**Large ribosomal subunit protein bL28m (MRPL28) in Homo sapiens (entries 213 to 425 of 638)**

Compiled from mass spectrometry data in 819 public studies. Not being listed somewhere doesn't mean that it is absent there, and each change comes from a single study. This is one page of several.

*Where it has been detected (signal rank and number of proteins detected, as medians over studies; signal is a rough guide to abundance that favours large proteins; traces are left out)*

  Ewing sarcoma xenograft tumors (Homo sapiens with Mus musculus)	#2400 of 5600 (1 study)
  SK-N-BE(2) cells	#2600 of 6600 (2 studies, 2000 to 3300)
  SK-N-SH cells (Homo sapiens with West Nile virus)	#1900 of 3200 (1 study)
  SUM159PT cells	#2400 of 5600 (4 studies, 2000 to 3000)
  HCT116 cells	#2500 of 5700 (28 studies, middle half 1900 to 3100)
  SCaBER cells	#2400 of 5400 (1 study)
  SK-N-BE(2)-C cells	#2300 of 4700 (1 study)
  HepaRG cells	#1600 of 2400 (1 study)
  cultured adipocytes	#2500 of 6000 (1 study)
  microglia	#2800 of 7200 (1 study)
  T2 cells	#2300 of 4700 (1 study)
  lung	#3100 of 8800 (3 studies, 2700 to 6200)
  colon organoids	#2400 of 5400 (2 studies, 2200 to 2700)
  kidney tubular epithelial cells	#3200 of 9200 (1 study)
  SW620 cells	#2700 of 6700 (4 studies, 2400 to 2900)
  iPSC-derived cortical neurons	#2300 of 4600 (1 study)
  iPSC-derived cardiomyocyte differentiation culture	#2200 of 4400 (1 study)
  MV4-11 cells	#2600 of 6300 (6 studies, 1300 to 3400)
  liver endothelial cells	#3100 of 8400 (1 study)
  cancer cell lines	#2800 of 6900 (2 studies, 1800 to 3700)
  MDA-MB-231 cells	#2400 of 5200 (20 studies, middle half 2100 to 2700)
  OKF6/TERT1 cells	#2200 of 4100 (1 study)
  peripheral blood leukemia cells	#2500 of 5600 (3 studies, 2300 to 2900)
  Flp-In 293 cells	#2900 of 7700 (1 study)
  THP-1 cells	#2600 of 6000 (11 studies, middle half 2400 to 3900)
  A549-ACE2 cells	#2500 of 5700 (3 studies, 2200 to 3400)
  MEL202 R625G-DEG cells	#3000 of 7900 (1 study)
  HFFF-TERT fibroblasts (Homo sapiens with human cytomegalovirus)	#2600 of 5800 (1 study)
  U1 cells (Homo sapiens with Human immunodeficiency virus 1)	#2700 of 6400 (1 study)
  Expi293F cells	#2000 of 3400 (1 study)
  A549 cells (Homo sapiens with Severe acute respiratory syndrome coronavirus 2)	#2300 of 4500 (3 studies, 2200 to 3200)
  hESC-derived organoids	#2900 of 7200 (1 study)
  NCI-H2030 cells	#2600 of 5600 (2 studies, 2300 to 2800)
  RC-K8 cells	#3000 of 7800 (1 study)
  left ventricle myocardium	#1800 of 2700 (1 study)
  SCC61 cells	#2000 of 3300 (1 study)
  amniotic fluid cells	#1800 of 2700 (1 study)
  OE19 cells	#2000 of 3200 (1 study)
  92-1 cells	#1900 of 2900 (1 study)
  A375 cells	#2700 of 5900 (12 studies, middle half 2400 to 3600)
  SK-N-SH cells (Homo sapiens with Japanese encephalitis virus)	#2000 of 3200 (1 study)
  Hep3B2.1-7 cells	#2800 of 6600 (1 study)
  kidney	#2300 of 4500 (3 studies, 2100 to 2800)
  blastocyst	#2600 of 5800 (1 study)
  urothelial tumor cells	#2100 of 3700 (1 study)
  GP2d cells	#2700 of 6200 (1 study)
  cultured cancer cells	#3200 of 8300 (1 study)
  GSC456 glioblastoma stem cells	#2900 of 7000 (1 study)
  lung adenocarcinoma cells	#2900 of 7100 (2 studies, 1200 to 4700)
  cerebral organoids	#2700 of 6100 (5 studies, 970 to 5000)
  JSQ-3 cells	#2000 of 3300 (1 study)
  RT-112 cells	#1800 of 2600 (1 study)
  fibroblasts	#2900 of 6800 (3 studies, 2600 to 3100)
  AC16 cells (Homo sapiens with Severe acute respiratory syndrome coronavirus 2)	#2300 of 4400 (1 study)
  endothelial colony forming cells	#3200 of 8300 (1 study)
  KM12L4a cells	#2600 of 5600 (1 study)
  cardiac endothelial cells	#3200 of 8400 (1 study)
  SW480 cells	#2900 of 6900 (7 studies, 1700 to 3600)
  HPAF-II cells	#2100 of 3400 (2 studies, 1200 to 3000)
  iPSC-derived astrocytes (Homo sapiens with JC polyomavirus)	#3100 of 7600 (1 study)
  PNT1A cells	#2600 of 5300 (1 study)
  OVCAR-8 cells	#2800 of 6300 (2 studies)
  Panc-1 cells	#2900 of 6600 (5 studies, 2200 to 4100)
  CD34+ bone marrow cells	#2300 of 4100 (1 study)
  skin organoid epidermis	#3000 of 7100 (1 study)
  HLE-B3 cells	#2400 of 4600 (1 study)
  pancreatic cancer cell lines	#2100 of 3500 (1 study)
  blood outgrowth endothelial cells	#3300 of 8300 (1 study)
  iPSC-derived midbrain dopaminergic neurons	#3000 of 6800 (2 studies, 2500 to 3400)
  HCT-15 cells	#2800 of 5900 (2 studies, 2500 to 3000)
  MDA-MB-468 cells	#2800 of 6200 (4 studies, 2100 to 3400)
  LPS141 cells	#3300 of 8200 (1 study)
  A549 cells	#2900 of 6500 (22 studies, middle half 2500 to 3100)
  left ventricle	#2700 of 5600 (4 studies, 1700 to 3700)
  glioblastoma cells	#2700 of 5400 (4 studies, 1700 to 5400)
  AMO-1 cells	#2300 of 3900 (2 studies, 970 to 3600)
  KM12SM cells	#3000 of 6700 (1 study)
  patient-derived tumoroids	#3000 of 6600 (1 study)
  LS174T cells	#2500 of 4700 (2 studies, 2200 to 2800)
  CD4+ T cells	#3200 of 7700 (2 studies, 1600 to 4800)
  iPSC-derived neurons	#3100 of 6900 (5 studies, 2600 to 5500)
  T24 cells	#3200 of 7700 (2 studies, 2800 to 3700)
  pluripotent stem cells	#2800 of 5600 (1 study)
  aortic smooth muscle cells	#2700 of 5300 (1 study)
  SQ20B cells	#2100 of 3200 (1 study)
  H1975 cells	#2000 of 3000 (1 study)
  interventricular septum	#2700 of 5400 (1 study)
  A549-ACE2 cells (Homo sapiens with Severe acute respiratory syndrome coronavirus 2)	#2800 of 5700 (3 studies, 2200 to 3500)
  HAP1 cells	#3100 of 7100 (11 studies, middle half 2600 to 4000)
  lymphoma cell lines	#3500 of 9100 (1 study)
  fibroblasts (Homo sapiens with human cytomegalovirus)	#3000 of 6600 (1 study)
  UPMD2 cells	#2100 of 3200 (1 study)
  temporal artery	#2400 of 4200 (1 study)
  PC-3 cells	#2800 of 5800 (8 studies, middle half 2400 to 3300)
  iPSC-derived macrophages	#3200 of 7200 (2 studies, 2800 to 3500)
  cardiac microtissue	#2200 of 3300 (1 study)
  soleus muscle	#2200 of 3600 (1 study)
  low-grade serous ovarian cancer cells	#2200 of 3400 (1 study)
  skeletal muscle	#2500 of 4400 (2 studies, 2500 to 2600)
  granulosa cells	#2600 of 4600 (1 study)
  stem cell-derived cerebral organoids	#2800 of 5600 (1 study)
  hTERT RPE-1 cells	#3400 of 7800 (2 studies, 3300 to 3400)
  jejunal enteroids	#3100 of 6700 (1 study)
  UM-UC-3 cells	#2500 of 4100 (2 studies, 1400 to 3500)
  LP-1 cells	#3500 of 8100 (1 study)
  umbilical vein endothelial cells	#2900 of 5600 (4 studies, 1700 to 3100)
  iPSC-derived neuronal cells	#3400 of 7600 (1 study)
  jejunal mucosa	#3100 of 6400 (1 study)
  WM239A cells	#3300 of 7200 (1 study)
  C3A cells	#2300 of 3400 (1 study)
  RKO cells	#2900 of 5600 (6 studies, 1800 to 4000)
  dermal fibroblasts	#3000 of 5900 (5 studies, 2800 to 4100)
  THP-1 macrophages	#2900 of 5500 (5 studies, 1900 to 3100)
  SKOV3-IP1 cells	#3100 of 6300 (1 study)
  H4 neuroglioma cells	#2300 of 3500 (1 study)
  liver spheroids	#3000 of 5900 (1 study)
  A431/CCKBR cells	#2300 of 3500 (1 study)
  germinal vesicle oocytes	#3100 of 6000 (1 study)
  bone marrow plasma cells	#2500 of 3900 (1 study)
  K562 cells	#3100 of 6200 (17 studies, middle half 2600 to 3500)
  1321N1 cells	#4200 of 11000 (1 study)
  pelvis bone marrow	#3000 of 5500 (1 study)
  skin tumor	#3200 of 6500 (1 study)
  CD4+CCR6+ T cells	#2800 of 5000 (1 study)
  bronchial epithelial cells	#2700 of 4600 (2 studies, 2100 to 3300)
  HEK293A cells	#2700 of 4400 (1 study)
  iPSC-derived dopaminergic neurons	#3800 of 8800 (1 study)
  stem cell-derived islets	#2800 of 4700 (1 study)
  AML blasts	#3100 of 5800 (2 studies, 2900 to 3300)
  heart	#2600 of 4200 (1 study)
  BeWo b30 cells	#2300 of 3300 (1 study)
  AML cells	#3100 of 6000 (3 studies, 2200 to 3200)
  brain	#3200 of 6300 (1 study)
  pancreatic duct-like organoids	#2900 of 5200 (2 studies, 2300 to 3500)
  iPSC-derived astrocytes	#3300 of 6800 (4 studies, 1900 to 4400)
  SD-1 cells	#3100 of 5700 (1 study)
  HFF-1 cells (Homo sapiens with Human betaherpesvirus 5)	#2900 of 5100 (1 study)
  Hs 578T cells	#3100 of 5800 (1 study)
  COR-L24 cells	#3800 of 8500 (1 study)
  OPM-2 cells	#3700 of 8100 (1 study)
  iPSC-derived neural cells	#3700 of 8300 (1 study)
  KCNR cells	#3800 of 8700 (1 study)
  DLD-1 cells	#2500 of 3800 (7 studies, 1800 to 3000)
  gastric cancer cell lines	#3600 of 7500 (1 study)
  C-28/I2 cells	#2500 of 3800 (1 study)
  monocyte-derived macrophages	#3100 of 5800 (4 studies, 2100 to 4000)
  synovial fibroblasts	#3200 of 6000 (1 study)
  A549 cells (Homo sapiens with Simian adenovirus Y25 with Severe acute respiratory syndrome coronavirus 2)	#3300 of 6400 (1 study)
  colon	#2700 of 4400 (3 studies, 800 to 2900)
  MOLT-4 cells	#3100 of 5600 (2 studies, 2900 to 3300)
  differentiated neural progenitor cells	#3200 of 5900 (1 study)
  HaCaT cells	#3500 of 7100 (4 studies, 2700 to 3900)
  PLB-985 cells	#3200 of 5900 (1 study)
  H9 embryonic stem cells	#2800 of 4600 (1 study)
  AGS cells	#3000 of 5300 (3 studies, 2700 to 3000)
  pancreatic stellate cells	#2700 of 4200 (1 study)
  A549-ACE2 cells (Homo sapiens with Severe acute respiratory syndrome-related coronavirus)	#3200 of 5700 (1 study)
  RCC4 cells	#3400 of 6300 (1 study)
  MAST109 cells	#4000 of 8700 (1 study)
  liver metastasis	#3600 of 7000 (1 study)
  bone marrow mesenchymal stromal cells	#3300 of 5800 (1 study)
  synovial membrane	#3600 of 7000 (1 study)
  brain microvascular endothelial cells	#3000 of 5100 (4 studies, 2200 to 3300)
  neuroblastoma cells	#2600 of 3800 (1 study)
  SIG-M5 cells	#3300 of 5800 (1 study)
  HFFF-TERT fibroblasts	#3500 of 6900 (2 studies, 2500 to 4600)
  A673 cells	#3300 of 5900 (2 studies, 3000 to 3600)
  Mast97 cells	#4000 of 8700 (1 study)
  NCI-H929 cells	#4000 of 8500 (1 study)
  pancreatic islets	#3600 of 6900 (1 study)
  A-498 cells	#3700 of 7400 (1 study)
  DKFZ-BT40 cells	#3200 of 5600 (1 study)
  osteoblasts	#3600 of 7100 (1 study)
  ovarian clear cell carcinoma cells	#3400 of 6100 (1 study)
  dermal lymphatic endothelial cells	#2900 of 4600 (1 study)
  SNU-423 cells	#3500 of 6600 (1 study)
  SNU-C5 cells	#3900 of 8000 (1 study)
  colorectal tumor	#3400 of 6100 (3 studies, 2200 to 4400)
  HFFF-TERT fibroblasts (Homo sapiens with Vaccinia virus)	#3600 of 6900 (2 studies, 2700 to 4600)
  WaGa cells (Homo sapiens with Merkel cell polyomavirus)	#2800 of 4200 (1 study)
  HEK293T cells (Homo sapiens with Severe acute respiratory syndrome coronavirus 2)	#3200 of 5200 (1 study)
  Kasumi-1 cells	#2900 of 4500 (1 study)
  nasal epithelium ALI culture	#2900 of 4300 (1 study)
  SNU-C5 cells (Homo sapiens with Escherichia coli)	#4200 of 9100 (1 study)
  coronary artery smooth muscle cells	#2800 of 4000 (1 study)
  HaCaT cells (Homo sapiens with Human alphaherpesvirus 1)	#3300 of 5800 (1 study)
  NB4 cells	#3100 of 4900 (2 studies, 2500 to 3600)
  N/TERT keratinocytes	#3000 of 4700 (1 study)
  Huh7 xenograft tumor (Homo sapiens with Mus musculus)	#2900 of 4400 (1 study)
  ME-1 cells	#3300 of 5800 (1 study)
  naive pluripotent stem cells	#2900 of 4300 (1 study)
  ARPE-19 cells	#3600 of 6600 (2 studies, 2700 to 4500)
  cultured breast cell line	#3700 of 6900 (1 study)
  NCI-H1568 cells	#3700 of 7200 (1 study)
  coronary artery endothelial cells	#3000 of 4800 (2 studies, 2900 to 3100)
  LGG275 astrocytoma cells	#3200 of 5300 (1 study)
  HFFF-TERT fibroblasts (Homo sapiens with Human betaherpesvirus 5)	#3700 of 7000 (2 studies, 3500 to 3900)
  kidney organoids	#2900 of 4200 (1 study)
  bronchial epithelial cells (Homo sapiens with Severe acute respiratory syndrome-related coronavirus)	#3300 of 5400 (1 study)
  143B cells	#3000 of 4500 (1 study)
  liver	#3200 of 5400 (8 studies, middle half 2300 to 4000)
  trophectoderm-like cells	#4100 of 8600 (1 study)
  Jurkat cells	#3700 of 7000 (8 studies, middle half 3100 to 4000)
  KMS-34 cells	#3000 of 4700 (1 study)
  bronchoalveolar lavage fluid	#3000 of 4600 (1 study)
  prefrontal cortex	#4100 of 8500 (1 study)
  T-ALL cells	#3900 of 7500 (1 study)
  Ewing sarcoma cells	#3800 of 7300 (1 study)
  liver sinusoidal endothelial cells	#3700 of 6800 (1 study)
  A549-hACE2 cells	#3700 of 6700 (1 study)
  hepatic stellate cells	#3600 of 6400 (1 study)
  AsPC-1 cells	#3300 of 5300 (2 studies, 2700 to 3800)
  iPSC-derived cardiac cells	#3700 of 6800 (1 study)